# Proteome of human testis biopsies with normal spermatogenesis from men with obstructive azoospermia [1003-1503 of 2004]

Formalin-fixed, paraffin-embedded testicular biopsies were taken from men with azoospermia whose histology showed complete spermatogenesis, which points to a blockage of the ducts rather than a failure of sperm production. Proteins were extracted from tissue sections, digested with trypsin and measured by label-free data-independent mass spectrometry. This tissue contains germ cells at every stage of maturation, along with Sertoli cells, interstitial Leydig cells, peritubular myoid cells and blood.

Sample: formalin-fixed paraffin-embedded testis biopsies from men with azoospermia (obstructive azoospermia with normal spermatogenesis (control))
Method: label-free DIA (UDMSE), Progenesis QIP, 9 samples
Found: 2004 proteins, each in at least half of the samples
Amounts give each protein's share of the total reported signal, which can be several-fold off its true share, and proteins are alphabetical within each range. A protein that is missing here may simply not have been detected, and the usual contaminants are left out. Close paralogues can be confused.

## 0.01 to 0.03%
symbol	description
ABAT	4-aminobutyrate aminotransferase, mitochondrial
ABCD3	ATP-binding cassette sub-family D member 3
ABHD14B	Putative protein-lysine deacylase ABHD14B
ACADM	Medium-chain specific acyl-CoA dehydrogenase, mitochondrial
ACLY	ATP-citrate synthase
ACOT1/ACOT2	Acyl-coenzyme A thioesterase 1
ACTA2/ACTG2	Actin, aortic smooth muscle
ACTBL2	Beta-actin-like protein 2
ADH1B	All-trans-retinol dehydrogenase [NAD(+)] ADH1B
AKR1C4	Aldo-keto reductase family 1 member C4
AKR1E2	1,5-anhydro-D-fructose reductase
ALDH1A2	Retinal dehydrogenase 2
ALG5	Dolichyl-phosphate beta-glucosyltransferase
ALYREF	THO complex subunit 4
ANXA11	Annexin A11
AP3B2	AP-3 complex subunit beta-2
ARF6	ADP-ribosylation factor 6
ARHGDIA	Rho GDP-dissociation inhibitor 1
ARPC1A	Actin-related protein 2/3 complex subunit 1A
ASNSD1	Asparagine synthetase domain-containing protein 1
ASPN	Asporin
ATP2B3	Plasma membrane calcium-transporting ATPase 3
ATP2B4	Plasma membrane calcium-transporting ATPase 4
ATP8A2	Phospholipid-transporting ATPase IB
AZGP1	Zinc-alpha-2-glycoprotein
BAG2/PNMA2	BAG family molecular chaperone regulator 2
BCAM	Basal cell adhesion molecule
BCAT2	Branched-chain-amino-acid aminotransferase, mitochondrial
BCL9L	B-cell CLL/lymphoma 9-like protein
BICD1	Protein bicaudal D homolog 1
BORCS6	BLOC-1-related complex subunit 6
CADPS	Calcium-dependent secretion activator 1
CAT	Catalase
CCDC7	Coiled-coil domain-containing protein 7
CD81	CD81 antigen
CDK13	Cyclin-dependent kinase 13
CDK18	Cyclin-dependent kinase 18
CDK20	Cyclin-dependent kinase 20
CEP170P1	Cep170-like protein
CFB	Complement factor B
CFHR1	Complement factor H-related protein 1
CIAO1	Probable cytosolic iron-sulfur protein assembly protein CIAO1
CLIP1	CAP-Gly domain-containing linker protein 1
CLTA	Clathrin light chain A
CNN1/CNN2	Calponin-1
COL21A1	Collagen alpha-1(XXI) chain
COPB1	Coatomer subunit beta
COPG2	Coatomer subunit gamma-2
COPS8	COP9 signalosome complex subunit 8
CORO1C	Coronin-1C
COX6C	Cytochrome c oxidase subunit 6C
CPT2	Carnitine O-palmitoyltransferase 2, mitochondrial
CRK	Adapter molecule crk
CRMP1	Dihydropyrimidinase-related protein 1
CSNK2A1/CSNK2A3	Casein kinase II subunit alpha
CTSC	Dipeptidyl peptidase 1
CYCS	Cytochrome c
DBNL	Drebrin-like protein
DCXR	L-xylulose reductase
DDX39B	Spliceosome RNA helicase DDX39B
DDX3X	ATP-dependent RNA helicase DDX3X
DGLUCY	D-glutamate cyclase, mitochondrial
DHRS7	Dehydrogenase/reductase SDR family member 7
DKC1	H/ACA ribonucleoprotein complex subunit DKC1
DNA2	DNA replication ATP-dependent helicase/nuclease DNA2
DNAI3	Dynein axonemal intermediate chain 3
DNAJC8	DnaJ homolog subfamily C member 8
DNPEP	Aspartyl aminopeptidase
DPCD	Protein DPCD
DPP4	Dipeptidyl peptidase 4
DRG1	Developmentally-regulated GTP-binding protein 1
DYNC1I2	Cytoplasmic dynein 1 intermediate chain 2
ECI1	Enoyl-CoA delta isomerase 1, mitochondrial
EDC4	Enhancer of mRNA-decapping protein 4
EIF3B	Eukaryotic translation initiation factor 3 subunit B
EIF3CL/EIF3C	Eukaryotic translation initiation factor 3 subunit C-like protein
ELAVL2	ELAV-like protein 2
EMD	Emerin
EPN1	Epsin-1
ERO1A	ERO1-like protein alpha
ESRP1	Epithelial splicing regulatory protein 1
EVI5L	EVI5-like protein
FAM114A2	Protein FAM114A2
FGFR2	Fibroblast growth factor receptor 2
FGFR4	Fibroblast growth factor receptor 4
FLT4	Vascular endothelial growth factor receptor 3
FMN2	Formin-2
FTH1	Ferritin heavy chain
FTO	Alpha-ketoglutarate-dependent dioxygenase FTO
FUBP1	Far upstream element-binding protein 1
FXR1	RNA-binding protein FXR1
FXR2	RNA-binding protein FXR2
FYCO1	FYVE and coiled-coil domain-containing protein 1
GET3	ATPase GET3
GGACT	Gamma-glutamylaminecyclotransferase
GLB1	Beta-galactosidase
GLO1	Lactoylglutathione lyase
GNAO1	Guanine nucleotide-binding protein G(o) subunit alpha
GNAQ	Guanine nucleotide-binding protein G(q) subunit alpha
GNPDA1	Glucosamine-6-phosphate deaminase 1
GORASP2	Golgi reassembly-stacking protein 2
GPS1	COP9 signalosome complex subunit 1
GPX1	Glutathione peroxidase 1
GPX4	Phospholipid hydroperoxide glutathione peroxidase GPX4
GRIPAP1	GRIP1-associated protein 1
GSTA2	Glutathione S-transferase A2
GSTM5	Glutathione S-transferase Mu 5
GUSB	Beta-glucuronidase
H2BC20P/H2BC19P	Putative histone H2B type 2-C
HARS1	Histidine--tRNA ligase, cytoplasmic
HDDC2	5'-deoxynucleotidase HDDC2
HDGF	Hepatoma-derived growth factor
HIBADH	3-hydroxyisobutyrate dehydrogenase, mitochondrial
HIRA	Protein HIRA
HMGN5	High mobility group nucleosome-binding domain-containing protein 5
HNRNPAB	Heterogeneous nuclear ribonucleoprotein A/B
HNRNPH1/TRPV5	Heterogeneous nuclear ribonucleoprotein H
HPCA/NCALD	Neuron-specific calcium-binding protein hippocalcin
HSD17B6	17-beta-hydroxysteroid dehydrogenase type 6
HSDL2	Hydroxysteroid dehydrogenase-like protein 2
HSP90AA2P	Heat shock protein HSP 90-alpha A2
HSP90AB2P	Putative heat shock protein HSP 90-beta 2
HSPA12A	Heat shock 70 kDa protein 12A
HSPA6	Heat shock 70 kDa protein 6
IFIH1	Interferon-induced helicase C domain-containing protein 1
INPP5B	Type II inositol 1,4,5-trisphosphate 5-phosphatase
KATNAL2	Katanin p60 ATPase-containing subunit A-like 2
KIF3C	Kinesin-like protein KIF3C
KIF7	Kinesin-like protein KIF7
KNG1	Kininogen-1
KRT19	Keratin, type I cytoskeletal 19
LACTB2	Endoribonuclease LACTB2
LANCL1	Glutathione S-transferase LANCL1
LASP1	LIM and SH3 domain protein 1
LDAH	Lipid droplet-associated hydrolase
LGALS1	Galectin-1
LIMS1/LIMS2	LIM and senescent cell antigen-like-containing domain protein 1
LSM2	U6 snRNA-associated Sm-like protein LSm2
LSS	Lanosterol synthase
MAGEA4/MAGEA10	Melanoma-associated antigen 4
MAGEC1	Melanoma-associated antigen C1
MAGOH/MAGOHB	Protein mago nashi homolog
MAOB	Amine oxidase [flavin-containing] B
ME1	NADP-dependent malic enzyme
MECP2	Methyl-CpG-binding protein 2
MIF	Macrophage migration inhibitory factor
MIPOL1	Mirror-image polydactyly gene 1 protein
MTMR12	Myotubularin-related protein 12
MTRR	Methionine synthase reductase
MTUS2	Microtubule-associated tumor suppressor candidate 2
MYDGF	Myeloid-derived growth factor
MYL12B/MYL12A	Myosin regulatory light chain 12B
NAP1L1	Nucleosome assembly protein 1-like 1
NAXD	ATP-dependent (S)-NAD(P)H-hydrate dehydratase
NCOA5	Nuclear receptor coactivator 5
NDUFA13	NADH dehydrogenase [ubiquinone] 1 alpha subcomplex subunit 13
NEFL	Neurofilament light polypeptide
NIPSNAP2	Protein NipSnap homolog 2
NIT2	Omega-amidase NIT2
NLRP5	NACHT, LRR and PYD domains-containing protein 5
NLRP7	NACHT, LRR and PYD domains-containing protein 7
NUCKS1	Nuclear ubiquitous casein and cyclin-dependent kinase substrate 1
NUMA1	Nuclear mitotic apparatus protein 1
NUP93	Nuclear pore complex protein Nup93
OCRL	Inositol polyphosphate 5-phosphatase OCRL
ODAD4	Outer dynein arm-docking complex subunit 4
OLFML1	Olfactomedin-like protein 1
OTUD6A	OTU domain-containing protein 6A
PA2G4	Proliferation-associated protein 2G4
PAFAH1B3	Platelet-activating factor acetylhydrolase IB subunit alpha1
PAICS	Bifunctional phosphoribosylaminoimidazole carboxylase/phosphoribosylaminoimidazole succinocarboxamide synthetase
PALS2	Protein PALS2
PARPBP	PCNA-interacting partner
PCGF1	Polycomb group RING finger protein 1
PCMT1	Protein-L-isoaspartate(D-aspartate) O-methyltransferase
PCYOX1	Prenylcysteine oxidase 1
PDAP1	28 kDa heat- and acid-stable phosphoprotein
PDGFRB	Platelet-derived growth factor receptor beta
PDLIM3	PDZ and LIM domain protein 3
PGLS	6-phosphogluconolactonase
PIR	Pirin
POLR1C	DNA-directed RNA polymerases I and III subunit RPAC1
PPFIA3	Liprin-alpha-3
PPP1R7	Protein phosphatase 1 regulatory subunit 7
PRKACA/PRKACB	cAMP-dependent protein kinase catalytic subunit alpha
PRKRA	Interferon-inducible double-stranded RNA-dependent protein kinase activator A
PRPF40A	Pre-mRNA-processing factor 40 homolog A
PRPSAP2	Phosphoribosyl pyrophosphate synthase-associated protein 2
PSMA5	Proteasome subunit alpha type-5
PSMB7	Proteasome subunit beta type-7
PSMD14	26S proteasome non-ATPase regulatory subunit 14
PTGIS	Prostacyclin synthase
PTGS2	Prostaglandin G/H synthase 2
PTMA	Prothymosin alpha
PYGM	Glycogen phosphorylase, muscle form
RAB12	Ras-related protein Rab-12
RAB31/RAB22A	Ras-related protein Rab-31
RAB39A	Ras-related protein Rab-39A
RAB5B	Ras-related protein Rab-5B
RAB8A	Ras-related protein Rab-8A
RAD23B	UV excision repair protein RAD23 homolog B
RAP1A	Ras-related protein Rap-1A
RBM14	RNA-binding protein 14
RBP1	Retinol-binding protein 1
RGPD8/RGPD5	RANBP2-like and GRIP domain-containing protein 8
RHOC	Rho-related GTP-binding protein RhoC
RPA1	Replication protein A 70 kDa DNA-binding subunit
RPL10A	Large ribosomal subunit protein uL1
RPL13A	Large ribosomal subunit protein uL13
RPL19	Large ribosomal subunit protein eL19
RPL21	Large ribosomal subunit protein eL21
RPL26	Large ribosomal subunit protein uL24
RPL35A	Large ribosomal subunit protein eL33
RPL7A	Large ribosomal subunit protein eL8
RPLP1	Large ribosomal subunit protein P1
RPS12	Small ribosomal subunit protein eS12
RPS13	Small ribosomal subunit protein uS15
RPS27/RPS27L	Small ribosomal subunit protein eS27
RPS29	Small ribosomal subunit protein uS14
S100A11	Protein S100-A11
SACM1L	Phosphatidylinositol-3-phosphatase SAC1
SAMHD1	Deoxynucleoside triphosphate triphosphohydrolase SAMHD1
SARS2	Serine--tRNA ligase, mitochondrial
SDHB	Succinate dehydrogenase [ubiquinone] iron-sulfur subunit, mitochondrial
SEC13	Protein SEC13 homolog
SEC23B	Protein transport protein Sec23B
SEPTIN8	Septin-8
SERPINA1	Alpha-1-antitrypsin
SERPINA3	Alpha-1-antichymotrypsin
SERPINC1	Antithrombin-III
SERPINF1	Pigment epithelium-derived factor
SF3A1	Splicing factor 3A subunit 1
SFN	14-3-3 protein sigma
SLC25A21	Mitochondrial 2-oxodicarboxylate carrier
SLX4IP	Protein SLX4IP
SNRPB/SNRPN	Small nuclear ribonucleoprotein-associated proteins B and B'
SOD2	Superoxide dismutase [Mn], mitochondrial
SORD	Sorbitol dehydrogenase
SPAG9	C-Jun-amino-terminal kinase-interacting protein 4
SRRM1	Serine/arginine repetitive matrix protein 1
SRSF5	Serine/arginine-rich splicing factor 5
STEAP4	Metalloreductase STEAP4
SUCLG1	Succinate--CoA ligase [ADP/GDP-forming] subunit alpha, mitochondrial
SUMF2	Inactive C-alpha-formylglycine-generating enzyme 2
TAF15	TATA-binding protein-associated factor 2N
TANC2	Protein TANC2
TDRD6	Tudor domain-containing protein 6
TDRKH	Tudor and KH domain-containing protein
TECR	Very-long-chain enoyl-CoA reductase
TFAM	Transcription factor A, mitochondrial
TIAM2	Rho guanine nucleotide exchange factor TIAM2
TMEM126A	Transmembrane protein 126A
TMEM131L	Transmembrane protein 131-like
TMOD3	Tropomodulin-3
TMX4	Thioredoxin-related transmembrane protein 4
TOLLIP	Toll-interacting protein
TOMM70	Mitochondrial import receptor subunit TOM70
TRIP13	Pachytene checkpoint protein 2 homolog
TSGA13	Testis-specific gene 13 protein
TUBA3C/TUBA3D	Tubulin alpha-3C chain
TUBAL3	Tubulin alpha chain-like 3
TUBB1	Tubulin beta-1 chain
TULP4	Tubby-related protein 4
TXN	Thioredoxin
TXNDC17	Thioredoxin domain-containing protein 17
TXNRD2	Thioredoxin reductase 2, mitochondrial
U2AF2	Splicing factor U2AF 65 kDa subunit
UBA2	SUMO-activating enzyme subunit 2
UBAP2L	Ubiquitin-associated protein 2-like
UBE2L5	Ubiquitin-conjugating enzyme E2 L5
UBE2M	NEDD8-conjugating enzyme Ubc12
UGT3A2	UDP-glucuronosyltransferase 3A2
USP7	Ubiquitin carboxyl-terminal hydrolase 7
VAMP3/VAMP2	Vesicle-associated membrane protein 3
VKORC1	Vitamin K epoxide reductase complex subunit 1
VPS4A	Vacuolar protein sorting-associated protein 4A
WARS1	Tryptophan--tRNA ligase, cytoplasmic
YARS1	Tyrosine--tRNA ligase, cytoplasmic
YES1	Tyrosine-protein kinase Yes
YWHAH	14-3-3 protein eta
ZGRF1	5'-3' DNA helicase ZGRF1
ZMYND10	Zinc finger MYND domain-containing protein 10

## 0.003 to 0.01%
gene name	protein name
A2M	Alpha-2-macroglobulin
AARSD1	Alanyl-tRNA editing protein Aarsd1
ACAD8	Isobutyryl-CoA dehydrogenase, mitochondrial
ACOT9	Acyl-coenzyme A thioesterase 9, mitochondrial
ACOX2	Peroxisomal acyl-coenzyme A oxidase 2
AIP	AH receptor-interacting protein
AK5	Adenylate kinase isoenzyme 5
AKR7A2	Aflatoxin B1 aldehyde reductase member 2
ALKBH5	RNA demethylase ALKBH5
APEH	Acylamino-acid-releasing enzyme
ARHGEF5	Rho guanine nucleotide exchange factor 5
ARL1	ADP-ribosylation factor-like protein 1
ARPC2	Actin-related protein 2/3 complex subunit 2
ASPH	Aspartyl/asparaginyl beta-hydroxylase
ATG4B	Cysteine protease ATG4B
ATP1B1	Sodium/potassium-transporting ATPase subunit beta-1
ATP5F1C	ATP synthase F(1) complex subunit gamma, mitochondrial
ATP6V1H	V-type proton ATPase subunit H
BANF1	Barrier-to-autointegration factor
BCL2L13	Bcl-2-like protein 13
BLK	Tyrosine-protein kinase Blk
C11orf54	Ester hydrolase C11orf54
C1QBP	Complement component 1 Q subcomponent-binding protein, mitochondrial
CA5B	Carbonic anhydrase 5B, mitochondrial
CACNA2D3	Voltage-dependent calcium channel subunit alpha-2/delta-3
CACNG3	Voltage-dependent calcium channel gamma-3 subunit
CADM1	Cell adhesion molecule 1
CAPN1	Calpain-1 catalytic subunit
CASP8AP2	CASP8-associated protein 2
CAVIN3	Caveolae-associated protein 3
CBX1	Chromobox protein homolog 1
CCDC186	Coiled-coil domain-containing protein 186
CCDC73	Coiled-coil domain-containing protein 73
CCS	Copper chaperone for superoxide dismutase
CD59	CD59 glycoprotein
CEMIP2	Cell surface hyaluronidase CEMIP2
CENPV	Centromere protein V
CENPVL3	Centromere protein V-like protein 3
CFC1/CFC1B	Cryptic protein
CMA1	Chymase
COG4	Conserved oligomeric Golgi complex subunit 4
COPS2	COP9 signalosome complex subunit 2
COPS6	COP9 signalosome complex subunit 6
CP	Ceruloplasmin
CPNE2	Copine-2
CPQ	Carboxypeptidase Q
CROCCP2	Putative ciliary rootlet coiled-coil protein-like 1 protein
CT47A1	Cancer/testis antigen 47A
CTNND1	Catenin delta-1
CXADR	Coxsackievirus and adenovirus receptor
CYB5A	Cytochrome b5
DDAH2	Putative hydrolase DDAH2
DDT	D-dopachrome decarboxylase
DDX6	Probable ATP-dependent RNA helicase DDX6
DND1	Dead end protein homolog 1
DPT	Dermatopontin
DUT	Deoxyuridine 5'-triphosphate nucleotidohydrolase, mitochondrial
DYNC1LI2	Cytoplasmic dynein 1 light intermediate chain 2
DYNLL1/DYNLL2	Dynein light chain 1, cytoplasmic
EIF2S2	Eukaryotic translation initiation factor 2 subunit 2
EIF3I	Eukaryotic translation initiation factor 3 subunit I
EIF3M	Eukaryotic translation initiation factor 3 subunit M
EIF5	Eukaryotic translation initiation factor 5
EN2	Homeobox protein engrailed-2
ENG	Endoglin
ENPP6	Glycerophosphocholine cholinephosphodiesterase ENPP6
ETFDH	Electron transfer flavoprotein-ubiquinone oxidoreductase, mitochondrial
FAAH	Fatty-acid amide hydrolase 1
FABP5	Fatty acid-binding protein 5
FERMT3	Fermitin family homolog 3
FIS1	Mitochondrial fission 1 protein
FLT3	Receptor-type tyrosine-protein kinase FLT3
FNTA	Protein farnesyltransferase/geranylgeranyltransferase type-1 subunit alpha
FRMD3	FERM domain-containing protein 3
G3BP1	Ras GTPase-activating protein-binding protein 1
GAPDHS	Glyceraldehyde-3-phosphate dehydrogenase, testis-specific
GART	Trifunctional purine biosynthetic protein adenosine-3
GCK	Hexokinase-4
GGT5	Glutathione hydrolase 5 proenzyme
GNA12	Guanine nucleotide-binding protein subunit alpha-12
GNAS	Guanine nucleotide-binding protein G(s) subunit alpha isoforms XLas
GNAT2	Guanine nucleotide-binding protein G(t) subunit alpha-2
GNG12	Guanine nucleotide-binding protein G(I)/G(S)/G(O) subunit gamma-12
GNL1	Guanine nucleotide-binding protein-like 1
GNPDA2	Glucosamine-6-phosphate deaminase 2
GPD1L	Glycerol-3-phosphate dehydrogenase 1-like protein
GSDME	Gasdermin-E
H1-2	Histone H1.2
HAGH	Hydroxyacylglutathione hydrolase, mitochondrial
HBD	Hemoglobin subunit delta
HBG2/HBG1	Hemoglobin subunit gamma-2
HCK	Tyrosine-protein kinase HCK
HDLBP	Vigilin
HLA-E	HLA class I histocompatibility antigen, alpha chain E
HMGCS1	Hydroxymethylglutaryl-CoA synthase, cytoplasmic
HNRNPH2	Heterogeneous nuclear ribonucleoprotein H2
HNRNPUL1	Heterogeneous nuclear ribonucleoprotein U-like protein 1
HPCAL1	Hippocalcin-like protein 1
HRG	Histidine-rich glycoprotein
HSD3B1/HSD3B2	3 beta-hydroxysteroid dehydrogenase/Delta 5-->4-isomerase type 1
HSP90AA4P	Putative heat shock protein HSP 90-alpha A4
HSP90AB3P	Putative heat shock protein HSP 90-beta-3
IARS2	Isoleucine--tRNA ligase, mitochondrial
IBA57	Iron-sulfur cluster assembly factor IBA57, mitochondrial
IGHG4	Immunoglobulin heavy constant gamma 4
IMPDH2	Inosine-5'-monophosphate dehydrogenase 2
KIF18A	Kinesin-like protein KIF18A
KPNA6	Importin subunit alpha-7
LSM6	U6 snRNA-associated Sm-like protein LSm6
LTF	Lactotransferrin
LYN	Tyrosine-protein kinase Lyn
MACROH2A2	Core histone macro-H2A.2
MAGEB17	Melanoma-associated antigen B17
MAGEB18	Melanoma-associated antigen B18
MAPK14	Mitogen-activated protein kinase 14
MAPK15	Mitogen-activated protein kinase 15
MAPK3	Mitogen-activated protein kinase 3
MARCHF7	E3 ubiquitin-protein ligase MARCHF7
MAT2B	Methionine adenosyltransferase 2 subunit beta
MCM2	DNA replication licensing factor MCM2
MENT	Protein MENT
MOCS2	Molybdopterin synthase catalytic subunit
MOCS3	Adenylyltransferase and sulfurtransferase MOCS3
MPHOSPH9	M-phase phosphoprotein 9
MTARC2	Mitochondrial amidoxime reducing component 2
MTM1	Myotubularin
MYH16	Putative uncharacterized protein MYH16
MYH8	Myosin-8
NAXE	NAD(P)H-hydrate epimerase
NCLN	BOS complex subunit NCLN
NDUFA10	NADH dehydrogenase [ubiquinone] 1 alpha subcomplex subunit 10, mitochondrial
NDUFA9	NADH dehydrogenase [ubiquinone] 1 alpha subcomplex subunit 9, mitochondrial
NEGR1	Neuronal growth regulator 1
NID2	Nidogen-2
NKX2-8/NKX2-2	Homeobox protein Nkx-2.8
NOP56	Nucleolar protein 56
NOP58	Nucleolar protein 58
NRXN2	Neurexin-2
NT5E	5'-nucleotidase
PAPSS2	Bifunctional 3'-phosphoadenosine 5'-phosphosulfate synthase 2
PBXIP1	Pre-B-cell leukemia transcription factor-interacting protein 1
PFKFB4	6-phosphofructo-2-kinase/fructose-2,6-bisphosphatase 4
PGAM4	Probable phosphoglycerate mutase 4
PICALM	Phosphatidylinositol-binding clathrin assembly protein
PLAA	Phospholipase A-2-activating protein
PLCXD1	PI-PLC X domain-containing protein 1
PLG	Plasminogen
PLXNA4	Plexin-A4
PNP	Purine nucleoside phosphorylase
PSIP1	PC4 and SFRS1-interacting protein
PSMA3	Proteasome subunit alpha type-3
PSMB4	Proteasome subunit beta type-4
PTGES2	Prostaglandin E synthase 2
PUF60	Poly(U)-binding-splicing factor PUF60
PURB	Transcriptional regulator protein Pur-beta
PYM1	Partner of Y14 and mago
RAB1B/RAB1C	Ras-related protein Rab-1B
RAB21	Ras-related protein Rab-21
RAB35	Ras-related protein Rab-35
RAB39B	Ras-related protein Rab-39B
RAB43	Ras-related protein Rab-43
RAB4B	Ras-related protein Rab-4B
RAC1/RAC3	Ras-related C3 botulinum toxin substrate 1
RAC2	Ras-related C3 botulinum toxin substrate 2
RAD50	DNA repair protein RAD50
RAE1	mRNA export factor RAE1
RAI14	Ankycorbin
RARS1	Arginine--tRNA ligase, cytoplasmic
RPA3	Replication protein A 14 kDa subunit
RPL28	Large ribosomal subunit protein eL28
RPL5	Large ribosomal subunit protein uL18
RPS28	Small ribosomal subunit protein eS28
RRS1	Ribosome biogenesis regulatory protein homolog
RTRAF	RNA transcription, translation and transport factor protein
S100A13	Protein S100-A13
S100A16	Protein S100-A16
S100A6	Protein S100-A6
SAR1B	Small COPII coat GTPase SAR1B
SART3	Spliceosome associated factor 3, U4/U6 recycling protein
SCFD1	Sec1 family domain-containing protein 1
SDSL	Serine dehydratase-like
SEC24C	Protein transport protein Sec24C
SEC63	Translocation protein SEC63 homolog
SEPTIN11	Septin-11
SEPTIN6	Septin-6
SERPINA5	Plasma serine protease inhibitor
SF3A3	Splicing factor 3A subunit 3
SH3GLB1	Endophilin-B1
SLC25A4	ADP/ATP translocase 1
SNRNP40	U5 small nuclear ribonucleoprotein 40 kDa protein
SNRPA1	U2 small nuclear ribonucleoprotein A'
SNRPB2	U2 small nuclear ribonucleoprotein B''
SNX3	Sorting nexin-3
SNX6	Sorting nexin-6
SQOR	Sulfide:quinone oxidoreductase, mitochondrial
ST13/ST13P5	Hsc70-interacting protein
STRBP	Spermatid perinuclear RNA-binding protein
SUB1	Activated RNA polymerase II transcriptional coactivator p15
SYNM	Synemin
TBC1D4	TBC1 domain family member 4
TGFB1I1	Transforming growth factor beta-1-induced transcript 1 protein
TGFBR1	TGF-beta receptor type-1
TINAGL1	Tubulointerstitial nephritis antigen-like
TMED7	Transmembrane emp24 domain-containing protein 7
TNS3	Tensin-3
TOMM40L	Mitochondrial import receptor subunit TOM40B
TPM1	Tropomyosin alpha-1 chain
TRPM6	Transient receptor potential cation channel subfamily M member 6
TUBA8	Tubulin alpha-8 chain
TUBB	Tubulin beta chain
TUBG2	Tubulin gamma-2 chain
UBA3	NEDD8-activating enzyme E1 catalytic subunit
UFD1	Ubiquitin recognition factor in ER-associated degradation protein 1
ULK4	Serine/threonine-protein kinase ULK4
UPF1	Regulator of nonsense transcripts 1
UQCRFS1	Cytochrome b-c1 complex subunit Rieske, mitochondrial
XPO7	Exportin-7
ZNF444	Zinc finger protein 444
ZNF532	Zinc finger protein 532